**HVO_2156, UspA domain protein, Haloferax volcanii**

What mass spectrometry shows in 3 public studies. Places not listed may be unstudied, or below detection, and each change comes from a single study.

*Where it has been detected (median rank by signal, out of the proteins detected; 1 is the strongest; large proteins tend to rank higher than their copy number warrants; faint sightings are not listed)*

• cultured cells: #830 of 2100 (2 studies, 830 to 840)

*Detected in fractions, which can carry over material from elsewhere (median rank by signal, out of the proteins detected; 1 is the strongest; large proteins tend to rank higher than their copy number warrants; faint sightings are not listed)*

• cultured cells, soluble fraction: #390 of 2200 (1 study)
• cultured cells, membranes: #560 of 2200 (1 study)